# Mccc2 (Methylcrotonoyl-CoA carboxylase beta chain, mitochondrial) in Mus musculus [Q3ULD5] (entries 1 to 206 of 412)

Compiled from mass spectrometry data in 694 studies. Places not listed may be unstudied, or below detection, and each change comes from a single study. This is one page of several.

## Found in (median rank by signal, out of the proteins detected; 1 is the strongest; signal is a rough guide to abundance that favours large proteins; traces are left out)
- kidney tubules  rank 220 of 6100 (2 studies, 180 to 260)
- gonadal adipose tissue  rank 330 of 6400 (1 study)
- gastric epithelial cells  rank 270 of 4400 (1 study)
- kidney  rank 290 of 4600 (29 studies, middle half 260 to 450)
- brown adipose tissue  rank 280 of 3800 (12 studies, middle half 200 to 310)
- left ventricle  rank 320 of 4600 (7 studies, 190 to 450)
- right ventricle  rank 330 of 4800 (4 studies, 260 to 450)
- left atrium  rank 370 of 5300 (2 studies, 350 to 390)
- right atrium  rank 390 of 5500 (2 studies, 340 to 430)
- cortical GFP-negative cells  rank 370 of 4700 (1 study)
- adipose tissue  rank 510 of 6500 (1 study)
- heart  rank 370 of 3400 (37 studies, middle half 290 to 490)
- subcutaneous white adipose tissue  rank 540 of 6100 (3 studies, 320 to 740)
- hepatocytes  rank 420 of 3600 (6 studies, 360 to 1900)
- heart infarct border zone  rank 380 of 2900 (1 study)
- heart left ventricle  rank 360 of 2500 (8 studies, middle half 300 to 430)
- trachea  rank 260 of 1300 (1 study)
- subcutaneous adipose tissue  rank 580 of 6200 (2 studies, 570 to 590)
- cardiomyocytes  rank 310 of 1600 (4 studies, 200 to 560)
- submandibular gland  rank 490 of 3900 (1 study)
- alveolar type 2 cells  rank 490 of 3700 (1 study)
- astrocytes  rank 680 of 6800 (2 studies, 440 to 910)
- reprogrammed hepatocytes  rank 510 of 3800 (1 study)
- type II pneumocytes  rank 330 of 1600 (1 study)
- stomach  rank 730 of 7700 (3 studies, 590 to 2000)
- epididymal white adipose tissue  rank 630 of 4800 (5 studies, 250 to 650)
- liver  rank 610 of 4500 (97 studies, middle half 420 to 800)
- muscle  rank 570 of 3500 (2 studies, 320 to 810)
- forebrain  rank 880 of 7600 (1 study)
- sublingual gland  rank 630 of 3900 (1 study)
- lacrimal gland  rank 390 of 1500 (1 study)
- liver-recruited macrophages  rank 700 of 4600 (1 study)
- visceral adipose tissue  rank 840 of 6300 (2 studies, 770 to 900)
- gonadal white adipocytes  rank 920 of 7600 (1 study)
- thoracic aorta  rank 720 of 4400 (2 studies, 270 to 1200)
- gonadal white adipose tissue  rank 360 of 1000 (1 study)
- skeletal muscle fibers  rank 400 of 1200 (2 studies)
- kidney cortex  rank 480 of 1700 (2 studies, 280 to 680)
- colon epithelium (Mus musculus with Citrobacter rodentium)  rank 940 of 6300 (1 study)
- Purkinje cells  rank 610 of 2600 (1 study)
- primary hepatocytes  rank 840 of 4900 (2 studies, 640 to 1000)
- orthotopic ovarian tumor  rank 370 of 930 (1 study)
- kidney (Mus musculus with Mouse kidney parvovirus)  rank 560 of 2100 (1 study)
- triceps brachii muscle  rank 550 of 2000 (1 study)
- diaphragm  rank 990 of 6100 (1 study)
- cortical astrocytes  rank 1000 of 6500 (1 study)
- cortical neurons (Mus musculus with West Nile virus)  rank 900 of 4800 (1 study)
- splenic red pulp macrophages  rank 1000 of 6400 (1 study)
- extensor digitorum longus muscle  rank 760 of 3400 (2 studies, 730 to 780)
- soleus muscle  rank 850 of 4200 (7 studies, 490 to 1100)
- colon epithelial cells  rank 1000 of 5800 (4 studies, 890 to 1200)
- LM3 cells  rank 1000 of 5800 (1 study)
- glomerulus  rank 890 of 4200 (5 studies, 800 to 1600)
- Y1 cells  rank 810 of 3400 (1 study)
- EpH4 cells  rank 600 of 1800 (1 study)
- thalamus  rank 1300 of 8800 (1 study)
- tendon  rank 860 of 3600 (1 study)
- pancreas  rank 770 of 2700 (5 studies, 280 to 1500)
- skeletal muscle  rank 890 of 3300 (15 studies, middle half 780 to 990)
- pancreatic islets  rank 1200 of 5700 (6 studies, 530 to 1400)
- aorta  rank 990 of 4000 (4 studies, 960 to 1200)
- sperm  rank 1000 of 4200 (3 studies, 550 to 1700)
- glomeruli  rank 1600 of 9700 (1 study)
- muscle-tendon junction  rank 960 of 3400 (1 study)
- quadriceps muscle  rank 920 of 3100 (3 studies, 680 to 1500)
- brain endothelial cells  rank 1100 of 4300 (5 studies, 530 to 1600)
- lung fibroblasts  rank 1400 of 7100 (1 study)
- pancreatic epithelial cells  rank 1200 of 5400 (1 study)
- 3T3-L1 adipocytes  rank 810 of 2200 (1 study)
- circle of Willis  rank 1100 of 4000 (1 study)
- ML-1 cells  rank 1500 of 7000 (1 study)
- large intestine  rank 1500 of 7300 (1 study)
- cortical cultures (Mus musculus with Human alphaherpesvirus 1)  rank 1100 of 4100 (1 study)
- tibialis anterior muscle  rank 800 of 2000 (3 studies, 600 to 1200)
- hypothalamus  rank 1400 of 6000 (7 studies, 1200 to 2500)
- mixed forebrain culture  rank 1100 of 3300 (1 study)
- blastocyst  rank 1300 of 4400 (3 studies, 780 to 2000)
- prostate  rank 1100 of 3100 (2 studies)
- cortical cultures  rank 1200 of 4200 (1 study)
- lung  rank 1400 of 5700 (19 studies, middle half 1200 to 1900)
- small intestine  rank 1500 of 6000 (2 studies, 1300 to 1700)
- distal colon  rank 1500 of 6000 (1 study)
- kidney glomerulus  rank 1800 of 8800 (1 study)
- intestinal organoids  rank 1300 of 4600 (3 studies, 1200 to 1700)
- podocytes  rank 1500 of 5500 (2 studies, 1400 to 1600)
- MH22a cells  rank 1600 of 6300 (1 study)
- mini-oocytes  rank 1600 of 6000 (1 study)
- spinal cord stem cell cultures  rank 1400 of 4900 (1 study)
- cecum  rank 1300 of 4200 (1 study)
- mesangial cells  rank 1200 of 3500 (1 study)
- olfactory bulb  rank 1300 of 3600 (3 studies, 1000 to 2000)
- GT1-7 cells  rank 1300 of 3700 (1 study)
- proximal colon  rank 1600 of 5900 (1 study)
- NSC-34 cells  rank 1700 of 6300 (1 study)
- ovary  rank 1700 of 6900 (2 studies, 1200 to 2300)
- corpus callosum  rank 1500 of 5100 (2 studies, 1400 to 1600)
- midbrain  rank 1500 of 5100 (1 study)
- cortical thymic epithelial cells  rank 1200 of 2900 (1 study)
- kidney medullary cells  rank 1400 of 4200 (1 study)
- hippocampal neurons  rank 1900 of 7300 (2 studies, 1500 to 2400)
- prefrontal cortex  rank 1700 of 5600 (4 studies, 1600 to 2200)
- gastrocnemius muscle  rank 1300 of 3100 (6 studies, 700 to 1400)
- cerebellum  rank 1700 of 5500 (9 studies, middle half 1400 to 2100)
- colon crypt stem cells  rank 920 of 1600 (1 study)
- striatum  rank 1800 of 5700 (7 studies, 1400 to 2000)
- KP-1 cells  rank 1400 of 3600 (1 study)
- iKras PDAC cells  rank 1700 of 5100 (1 study)
- small intestine epithelium  rank 1500 of 4200 (2 studies, 1200 to 1800)
- ventral tegmental area  rank 1300 of 3200 (1 study)
- aortic root  rank 1200 of 2400 (1 study)
- retinal progenitor cells  rank 1600 of 4700 (1 study)
- naive CD8+ T cells  rank 1600 of 4700 (2 studies, 1200 to 2100)
- anterior presomitic mesoderm  rank 2100 of 7500 (1 study)
- embryo head  rank 2100 of 7400 (1 study)
- hepatoma cells  rank 2300 of 8600 (1 study)
- posterior presomitic mesoderm  rank 2100 of 7400 (1 study)
- Neuro-2a cells  rank 2000 of 6900 (3 studies, 1800 to 2100)
- colon absorptive progenitor cells  rank 1000 of 1600 (1 study)
- intestinal epithelial cells  rank 2100 of 7300 (1 study)
- urine  rank 1100 of 2000 (1 study)
- N9 microglia  rank 2000 of 6300 (1 study)
- colon (Mus musculus with Citrobacter rodentium)  rank 1700 of 4700 (1 study)
- cerebral cortex  rank 1700 of 5000 (13 studies, middle half 1400 to 2100)
- marginal zone B cells  rank 1700 of 4900 (1 study)
- splenic marginal zone B cells  rank 1700 of 4900 (1 study)
- ileum  rank 1900 of 6100 (1 study)
- hippocampus  rank 1700 of 4400 (36 studies, middle half 1400 to 2000)
- NCU10K cells  rank 1500 of 3600 (1 study)
- somites  rank 2200 of 7500 (1 study)
- flexor digitorum brevis muscle  rank 1000 of 1700 (1 study)
- mIMCD-3 cells  rank 1800 of 5100 (2 studies, 1300 to 2300)
- brain  rank 1800 of 5000 (41 studies, middle half 1500 to 2200)
- embryonic cerebral cortex  rank 2000 of 6200 (2 studies, 1900 to 2100)
- jejunum  rank 2100 of 6700 (2 studies, 1700 to 2500)
- alveolar macrophages  rank 1600 of 4000 (1 study)
- colon enterocytes  rank 1000 of 1500 (1 study)
- pulmonary artery smooth muscle cells  rank 1200 of 2200 (1 study)
- B cells  rank 2000 of 6000 (3 studies, 1700 to 2400)
- mammary xenograft tumor (Homo sapiens with Mus musculus)  rank 2300 of 8100 (1 study)
- full-grown oocytes  rank 1700 of 4200 (1 study)
- glomerular endothelial cells  rank 1600 of 4000 (1 study)
- fetal liver HSPCs  rank 1500 of 3300 (1 study)
- intestine  rank 2000 of 6000 (4 studies, 1600 to 5000)
- abscess interface (Mus musculus with Staphylococcus aureus)  rank 1200 of 2200 (1 study)
- cortical neurons  rank 2000 of 5500 (7 studies, 790 to 2300)
- naive CD4+ T cells  rank 1700 of 4200 (2 studies, 1400 to 2000)
- medial prefrontal cortex  rank 1300 of 2400 (1 study)
- sciatic nerve  rank 2200 of 6700 (4 studies, 2000 to 2400)
- spinal cord neural stem cells  rank 2000 of 5400 (1 study)
- lung neutrophils  rank 1700 of 3800 (1 study)
- neuroblastoma tumor  rank 2500 of 8200 (2 studies, 2000 to 2900)
- neural stem cells  rank 2200 of 6500 (2 studies, 1500 to 2900)
- Hepa 1-6 cells  rank 2400 of 7800 (1 study)
- dentate gyrus  rank 1900 of 4700 (1 study)
- skin fibroblasts  rank 2000 of 5400 (1 study)
- testis  rank 2000 of 5200 (9 studies, middle half 1500 to 2300)
- microglia  rank 2100 of 6000 (9 studies, middle half 1900 to 2400)
- dorsal root ganglion  rank 2500 of 7900 (3 studies, 2400 to 2500)
- pancreatic cancer organoids  rank 2000 of 5100 (1 study)
- Ba/F3 cells  rank 2100 of 5700 (1 study)
- spinal cord  rank 1600 of 3400 (4 studies, 1200 to 2000)
- fibroblasts  rank 2300 of 6400 (2 studies, 1800 to 2800)
- BV-2 cells  rank 2200 of 6200 (3 studies, 2100 to 3300)
- frontal cortex  rank 2100 of 5400 (2 studies, 2000 to 2200)
- nucleus accumbens  rank 1200 of 1900 (3 studies, 1000 to 1400)
- kidney abscess (Mus musculus with Staphylococcus aureus)  rank 1300 of 2100 (1 study)
- B16 cells  rank 2200 of 5600 (1 study)
- activated CD4+ T cells  rank 2000 of 4600 (2 studies, 1800 to 2200)
- MIN6 cells  rank 2200 of 5600 (2 studies, 1500 to 2900)
- Paneth cells (Mus musculus with Salmonella enterica)  rank 2000 of 4600 (1 study)
- primary neurons  rank 2800 of 9200 (1 study)
- cortex  rank 1700 of 3400 (2 studies, 1700 to 1800)
- late 2-cell embryo  rank 2100 of 5200 (2 studies, 1900 to 2400)
- skin  rank 2200 of 5400 (2 studies, 1500 to 2900)
- gastruloids  rank 2100 of 5000 (1 study)
- colon  rank 1800 of 3700 (10 studies, middle half 1700 to 2300)
- late 1-cell embryo  rank 2200 of 5200 (2 studies, 2000 to 2400)
- Paneth cells  rank 2100 of 4600 (1 study)
- cortico-hippocampal neurons  rank 1900 of 3800 (1 study)
- spleen  rank 2600 of 7000 (10 studies, middle half 2200 to 3200)
- small cell lung cancer cells  rank 2300 of 5700 (1 study)
- spleen B cells  rank 2400 of 5900 (2 studies, 2200 to 2500)
- cultured hippocampal neurons  rank 2100 of 4400 (1 study)
- intestinal crypts  rank 2000 of 4100 (1 study)
- inhibitory forebrain neurons  rank 1900 of 3800 (1 study)
- lymph node fibroblastic reticular cells  rank 1700 of 2800 (1 study)
- lung adenocarcinoma cells  rank 2400 of 5500 (1 study)
- embryo  rank 2300 of 5400 (2 studies, 2100 to 2600)
- head  rank 2400 of 5800 (1 study)
- MII oocytes  rank 2300 of 5200 (2 studies, 1900 to 2700)
- retina  rank 2500 of 6100 (5 studies, 1800 to 3700)
- cardiac outflow tract  rank 2500 of 6200 (1 study)
- IMG microglial cells  rank 2800 of 7700 (2 studies, 2500 to 3200)
- KPK cells  rank 2000 of 3700 (1 study)
- neocortex  rank 2300 of 5100 (1 study)
- CD4+ T cells  rank 2700 of 7100 (6 studies, 2200 to 3800)
- cancer-associated fibroblasts  rank 2400 of 5500 (1 study)
- bone marrow-derived dendritic cells  rank 1700 of 2600 (1 study)
- thymus  rank 2900 of 7900 (2 studies, 2400 to 3400)
- lung tumor  rank 2300 of 5000 (2 studies, 1700 to 3000)
- muscle stem cells  rank 2500 of 5900 (2 studies, 1700 to 3400)
- RAW264.7 cells  rank 2400 of 5300 (3 studies, 2200 to 2800)
- Th17 cells  rank 2600 of 6000 (1 study)
- macrophages  rank 2500 of 5500 (2 studies, 2000 to 2900)
- rectus femoris muscle  rank 1700 of 2700 (1 study)
- LLC cells  rank 2500 of 5500 (1 study)